Title: Homo sapiens DAPK3 – Death-associated protein kinase 3 (entries 1 to 192 of 385)

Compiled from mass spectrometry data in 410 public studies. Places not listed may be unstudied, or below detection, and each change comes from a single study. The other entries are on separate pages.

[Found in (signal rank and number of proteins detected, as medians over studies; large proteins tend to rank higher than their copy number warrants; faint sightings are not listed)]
• astrocytes: rank 980 of 5600 (1 study)
• MRC-5 cells: rank 1000 of 5900 (1 study)
• DAOY cells: rank 1200 of 7000 (1 study)
• MRC-5 cells (Homo sapiens with Simian adenovirus Y25 with Severe acute respiratory syndrome coronavirus 2): rank 1300 of 5900 (1 study)
• interventricular septum: rank 1300 of 5400 (1 study)
• AC16 cells (Homo sapiens with Severe acute respiratory syndrome coronavirus 2): rank 1200 of 4400 (1 study)
• thoracic aorta: rank 1500 of 6800 (1 study)
• SK-MEL-239 cells: rank 1200 of 4700 (1 study)
• astrocytes (Homo sapiens with Severe acute respiratory syndrome coronavirus 2): rank 1400 of 5600 (1 study)
• astrocytes (Homo sapiens with Human immunodeficiency virus 1 with Severe acute respiratory syndrome coronavirus 2): rank 1400 of 5600 (1 study)
• kidney tubular epithelial cells: rank 1800 of 9200 (1 study)
• VL-17A cells: rank 1600 of 6100 (1 study)
• ARPE-19 cells: rank 1700 of 6600 (2 studies, 1600 to 1700)
• GAMG cells: rank 1700 of 7000 (2 studies, 590 to 2900)
• keratinocytes: rank 1400 of 4400 (2 studies)
• SNU-387 cells: rank 1700 of 6300 (2 studies, 840 to 2600)
• CHME3 cells: rank 1400 of 3800 (1 study)
• HFFF-TERT fibroblasts (Homo sapiens with human cytomegalovirus): rank 1700 of 5800 (1 study)
• dermal microvascular endothelial cells: rank 2000 of 6500 (1 study)
• carotid atherosclerotic plaque: rank 1600 of 4400 (1 study)
• infrarenal aorta: rank 1200 of 2300 (1 study)
• skin fibroblasts: rank 1700 of 4400 (7 studies, 960 to 2900)
• blood outgrowth endothelial cells: rank 2400 of 8300 (1 study)
• cardiac endothelial cells: rank 2400 of 8400 (1 study)
• cancer-associated fibroblasts: rank 2200 of 6700 (2 studies, 1900 to 2400)
• Huh7 cells (Homo sapiens with Severe acute respiratory syndrome coronavirus 2): rank 1700 of 4200 (1 study)
• SU.86.86 cells: rank 2400 of 7900 (1 study)
• bronchial epithelial cells (Homo sapiens with Severe acute respiratory syndrome-related coronavirus): rank 2000 of 5400 (1 study)
• SK-N-SH cells (Homo sapiens with Severe acute respiratory syndrome coronavirus 2): rank 1800 of 4600 (1 study)
• NCH82 cells: rank 1400 of 2600 (1 study)
• coronary artery endothelial cells: rank 1900 of 4800 (2 studies, 1600 to 2100)
• hepatic stellate cells: rank 2200 of 6400 (1 study)
• bronchial epithelial cells (Homo sapiens with Severe acute respiratory syndrome coronavirus 2): rank 2000 of 5400 (1 study)
• bronchial epithelial cells: rank 2000 of 5500 (1 study)
• dermal lymphatic endothelial cells: rank 1900 of 4600 (1 study)
• HGEK-16 gingival keratinocytes: rank 1500 of 3100 (1 study)
• femoral artery: rank 1700 of 3600 (1 study)
• exocrine pancreas parenchyma: rank 2100 of 5900 (1 study)
• lung microvascular endothelial cells: rank 1900 of 4600 (1 study)
• N/TERT-1 keratinocytes: rank 2300 of 6900 (1 study)
• endothelial colony forming cells: rank 2600 of 8300 (1 study)
• foreskin fibroblasts: rank 2400 of 7200 (1 study)
• MD55A3 cells: rank 2500 of 7700 (1 study)
• fibroblasts: rank 2400 of 6800 (3 studies, 2400 to 2600)
• HGEK-16 gingival keratinocytes (Homo sapiens with Aggregatibacter actinomycetemcomitans): rank 1700 of 3300 (1 study)
• HGEK-16 gingival keratinocytes (Homo sapiens with Aggregatibacter aphrophilus with Aggregatibacter actinomycetemcomitans): rank 1700 of 3300 (1 study)
• embryoid bodies: rank 2500 of 7200 (1 study)
• EA.hy926 cells: rank 2600 of 7900 (2 studies, 2000 to 3300)
• 1321N1 cells: rank 3100 of 11000 (1 study)
• mesangial cells: rank 2500 of 6800 (1 study)
• HUVEC: rank 2600 of 7500 (4 studies, 2100 to 4100)
• lentoid bodies: rank 2800 of 8700 (1 study)
• DU145 cells: rank 2400 of 6200 (2 studies, 2300 to 2400)
• liver endothelial cells: rank 2800 of 8400 (1 study)
• lung endothelial cells: rank 2800 of 8500 (1 study)
• WI-38 cells: rank 1500 of 2500 (1 study)
• SaOS-2 cells: rank 2200 of 5400 (2 studies, 2200 to 2300)
• iPSC-derived cardiac cells: rank 2600 of 6800 (1 study)
• HGEK-16 gingival keratinocytes (Homo sapiens with Aggregatibacter aphrophilus): rank 1800 of 3300 (1 study)
• TIG-3 cells: rank 2500 of 6700 (1 study)
• fibroblasts (Homo sapiens with human cytomegalovirus): rank 2500 of 6600 (1 study)
• LX-2 cells: rank 2700 of 7300 (2 studies, 2100 to 3200)
• LPS141 cells: rank 2600 of 6600 (1 study)
• kidney endothelial cells: rank 2900 of 8500 (1 study)
• RKO cells: rank 2600 of 7000 (5 studies, 1100 to 3600)
• cytotrophoblast progenitor cells: rank 1700 of 2900 (1 study)
• iPSC-derived astrocytes (Homo sapiens with JC polyomavirus): rank 2800 of 7600 (1 study)
• colorectal tumor: rank 2900 of 8000 (2 studies, 1900 to 3800)
• brain endothelial cells: rank 3000 of 8500 (1 study)
• KYSE-270 cells: rank 3000 of 8300 (1 study)
• mesenchymal stem cells: rank 2600 of 6300 (3 studies, 1900 to 3300)
• cholangiocytes: rank 2800 of 7500 (1 study)
• colon goblet cells: rank 2700 of 6800 (1 study)
• urothelial cells (Homo sapiens with BK polyomavirus): rank 2800 of 7500 (1 study)
• endothelial cells: rank 2200 of 4300 (1 study)
• HFFF-TERT fibroblasts (Homo sapiens with Human betaherpesvirus 5): rank 2800 of 7000 (2 studies, 2500 to 3100)
• urothelial cells: rank 2900 of 7500 (1 study)
• aortic endothelial cells: rank 2600 of 6100 (2 studies, 2300 to 3000)
• HT-1080 cells: rank 3100 of 8500 (2 studies)
• H1299 cells: rank 2900 of 7500 (2 studies, 2100 to 3800)
• iPSC-derived cardiomyocytes: rank 2700 of 6300 (4 studies, 2000 to 3800)
• HK-2 cells (Homo sapiens with Severe acute respiratory syndrome coronavirus 2): rank 2200 of 4300 (1 study)
• pancreatic stroma: rank 2500 of 5300 (1 study)
• iPSC-derived astrocytes: rank 2800 of 6900 (3 studies, 2800 to 3200)
• aortic smooth muscle cells: rank 2500 of 5300 (1 study)
• lung: rank 3200 of 8800 (3 studies, 3200 to 4800)
• synovial membrane: rank 2900 of 7000 (1 study)
• umbilical vein endothelial cells: rank 2600 of 5900 (3 studies, 2500 to 3700)
• fibroblasts (Homo sapiens with Human betaherpesvirus 5): rank 2900 of 6900 (1 study)
• KGN cells: rank 2200 of 4100 (3 studies, 2200 to 2700)
• glioblastoma cells: rank 3200 of 8700 (2 studies, 2900 to 3600)
• GP2d cells: rank 2900 of 6700 (1 study)
• MDA-MB-468 cells: rank 2900 of 6700 (3 studies, 2300 to 3800)
• myoblasts (Homo sapiens with Zika virus): rank 2000 of 3300 (1 study)
• HFFF2 cells: rank 2900 of 6700 (1 study)
• HFF-1 cells (Homo sapiens with Human betaherpesvirus 5): rank 2600 of 5100 (1 study)
• OKF6/TERT1 cells: rank 2300 of 4100 (1 study)
• heart: rank 2200 of 3500 (2 studies, 1700 to 2600)
• brain microvascular endothelial cells: rank 2500 of 4900 (5 studies, 2200 to 3200)
• T24 cells: rank 2800 of 6100 (2 studies, 1200 to 4500)
• low-grade serous ovarian cancer cells: rank 2100 of 3400 (1 study)
• prefrontal cortex: rank 3400 of 8500 (1 study)
• jejunal enterocytes: rank 2900 of 6200 (1 study)
• OECM-1 cells: rank 3000 of 6700 (1 study)
• colon organoids: rank 3200 of 7500 (1 study)
• pericytes (Homo sapiens with Human immunodeficiency virus 1 with Severe acute respiratory syndrome coronavirus 2): rank 3000 of 6500 (1 study)
• MDA-MB-231-LM2 cells: rank 2800 of 5600 (1 study)
• pericytes (Homo sapiens with Severe acute respiratory syndrome coronavirus 2): rank 3000 of 6500 (1 study)
• Hep3B2.1-7 cells: rank 3100 of 6600 (1 study)
• dermal fibroblasts: rank 2900 of 5800 (4 studies, 2300 to 3800)
• HaCaT cells: rank 3500 of 8400 (3 studies, 3500 to 4500)
• cerebral cortex: rank 2800 of 5500 (1 study)
• U2OS cells: rank 3200 of 7000 (10 studies, middle half 2700 to 3900)
• right atrial appendage: rank 2400 of 3900 (1 study)
• iPSC-derived cardioids: rank 2600 of 4600 (1 study)
• SUM159PT cells: rank 3100 of 6400 (3 studies, 1900 to 4200)
• HFF-1 cells: rank 3300 of 7200 (2 studies, 2500 to 4100)
• colon mucosa: rank 2700 of 4900 (1 study)
• bone marrow mesenchymal stromal cells: rank 3000 of 5800 (1 study)
• 1BR3-hTERT cells: rank 3400 of 7400 (1 study)
• LM2 cells: rank 3400 of 7400 (1 study)
• PC-3 cells: rank 3400 of 7500 (5 studies, 2400 to 4500)
• lung adenocarcinoma cells: rank 3300 of 7100 (2 studies, 2400 to 4200)
• SK-MEL-28 cells: rank 4100 of 11000 (1 study)
• pericytes: rank 3200 of 6500 (1 study)
• KM12SM cells: rank 3300 of 6700 (1 study)
• pleura: rank 3000 of 5500 (1 study)
• iPSC-derived endothelial cells: rank 3300 of 6700 (1 study)
• iPSC-derived myoblasts: rank 3100 of 5700 (1 study)
• cultured cancer cells: rank 3700 of 8300 (1 study)
• AC16 cells: rank 3300 of 6500 (2 studies, 3200 to 3300)
• N/TERT keratinocytes: rank 2800 of 4700 (1 study)
• liver sinusoidal endothelial cells: rank 3400 of 6800 (1 study)
• embryonic stem cells: rank 3500 of 7200 (5 studies, 2400 to 4500)
• BJ-5ta cells: rank 3300 of 6400 (1 study)
• K029A cells: rank 3200 of 6300 (1 study)
• HepG2 cells: rank 3600 of 7800 (9 studies, middle half 3100 to 4500)
• IMR-90 cells: rank 3600 of 7500 (1 study)
• WM239A cells: rank 3500 of 7200 (1 study)
• RCC4 cells: rank 3300 of 6300 (1 study)
• MEL202 R625G-DEG cells: rank 3700 of 7900 (1 study)
• stem cell-derived islets: rank 2800 of 4700 (1 study)
• lung tumor: rank 3400 of 6800 (2 studies, 2700 to 4100)
• HFFF2 cells (Homo sapiens with Human betaherpesvirus 5): rank 3400 of 6800 (1 study)
• MDA-MB-231 cells: rank 3400 of 6500 (12 studies, middle half 2700 to 3800)
• cultured breast cell line: rank 3500 of 6900 (1 study)
• pancreatic islets: rank 2900 of 4700 (1 study)
• hTERT RPE-1 cells: rank 3800 of 7800 (2 studies, 3100 to 4400)
• induced pluripotent stem cells: rank 3700 of 7700 (9 studies, middle half 2800 to 4300)
• colon: rank 3200 of 5600 (2 studies, 2400 to 4000)
• SKOV3-IP1 cells: rank 3400 of 6300 (1 study)
• dental pulp stem cells: rank 2800 of 4400 (1 study)
• left ventricle: rank 3100 of 5300 (4 studies, 2400 to 3600)
• valve interstitial cells: rank 3800 of 7600 (1 study)
• Flp-In T-REx 293 cells: rank 3900 of 8300 (1 study)
• KM12 cells: rank 3200 of 5500 (2 studies, 2700 to 3700)
• cardiac organoids: rank 3100 of 5200 (2 studies, 2600 to 3700)
• myocardium: rank 3400 of 6000 (1 study)
• BT-549 cells: rank 3700 of 7200 (2 studies, 3300 to 4100)
• BLM cells: rank 3800 of 7700 (1 study)
• Huh7 cells (Homo sapiens with SARS coronavirus): rank 3500 of 6500 (1 study)
• left atrium: rank 3200 of 5300 (1 study)
• A1847 cells: rank 2900 of 4400 (1 study)
• transplanted colon organoids: rank 3000 of 4700 (1 study)
• myotubes: rank 3000 of 4800 (1 study)
• limbal epithelial stem cells: rank 2800 of 4100 (1 study)
• pluripotent stem cells: rank 3300 of 5600 (1 study)
• LM3 cells: rank 3200 of 5300 (1 study)
• U-87 MG cells: rank 3900 of 7900 (2 studies, 3700 to 4100)
• oral squamous cell carcinoma: rank 3000 of 4600 (1 study)
• induced hepatocytes: rank 3400 of 5900 (1 study)
• Huh7 cells: rank 4000 of 8200 (5 studies, 3500 to 5200)
• HBEC3-KT cells: rank 3000 of 4600 (1 study)
• neural progenitor cells: rank 3800 of 7300 (3 studies, 1700 to 4400)
• KM12C cells: rank 3700 of 6800 (1 study)
• jejunal mucosa: rank 3600 of 6400 (1 study)
• right atrium: rank 3300 of 5300 (1 study)
• synovial fibroblasts: rank 3500 of 6000 (1 study)
• HaCaT cells (Homo sapiens with Human alphaherpesvirus 1): rank 3500 of 5800 (1 study)
• A2780 cells: rank 4000 of 7600 (2 studies, 3400 to 4500)
• MEG-01 cells: rank 3900 of 7300 (2 studies, 3100 to 4700)
• soleus muscle: rank 3500 of 5800 (1 study)
• Huh7 cells (Homo sapiens with MERS coronavirus): rank 3800 of 6900 (1 study)
• Hs 578T cells: rank 3500 of 5800 (1 study)
• SNU-423 cells: rank 3800 of 6600 (1 study)
• SK-BR-3 cells: rank 3500 of 5600 (1 study)
• UM-UC-3 cells: rank 3400 of 5200 (1 study)
• placenta barrier model: rank 3900 of 7000 (1 study)
• DKFZ-BT66 cells: rank 3600 of 5700 (1 study)
• SW1990 cells: rank 3900 of 7000 (1 study)
• A549 cells: rank 4000 of 7300 (17 studies, middle half 3400 to 4500)
• LS180 cells: rank 4900 of 11000 (1 study)